CYP79F1 – Dihomomethionine N-hydroxylase in Arabidopsis thaliana

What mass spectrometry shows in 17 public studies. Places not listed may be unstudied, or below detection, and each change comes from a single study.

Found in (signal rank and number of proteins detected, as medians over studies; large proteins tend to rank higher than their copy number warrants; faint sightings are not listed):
leaf [rank 1700 of 3500 (4 studies, 1100 to 2000)]
shoot [rank 2100 of 5200 (4 studies, 1700 to 2800)]
rosette [rank 2300 of 4600 (2 studies, 1500 to 3200)]
seedling [rank 2400 of 4500 (4 studies, 2000 to 3000)]
whole plant [rank 2800 of 4600 (4 studies, 1400 to 6000)]

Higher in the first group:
8 h high light vs normal light — leaves of 5-week-old Arabidopsis thaliana Col-0 plants — 2.3-fold (n=4)
8 h high light vs normal light, in deg1 mutant — leaves of 5-week-old Arabidopsis thaliana Col-0 plants — 2.9-fold (n=4)
proUBQ10::sfGFP-MfnG (OMY-producing) vs wild type — shoots of 14-day-old Arabidopsis thaliana seedlings grown on MS Gelzan plates — 1.9-fold (n=3)
nitrogen starvation vs control with nitrogen — Arabidopsis thaliana Col-0 plants — 3.4-fold (n=4)

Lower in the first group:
pNHP1 line vs wild type — leaves of 28-day-old Arabidopsis thaliana plants — 1.7-fold (n=3)
pNHP2 line vs wild type — leaves of 28-day-old Arabidopsis thaliana plants — 2.3-fold (n=3)
carbon starvation vs control with carbon — Arabidopsis thaliana Col-0 plants — quantified only in control (n=4)
carbon starvation vs control with carbon, in atg5 knockout — Arabidopsis thaliana plants — 2.8-fold (n=4)
carbon starvation vs control with carbon, in atg7 knockout — Arabidopsis thaliana plants — 11-fold (n=4)
carbon starvation vs control with carbon, in atg8 nine-gene mutant — Arabidopsis thaliana plants — quantified only in atg8 control (n=4)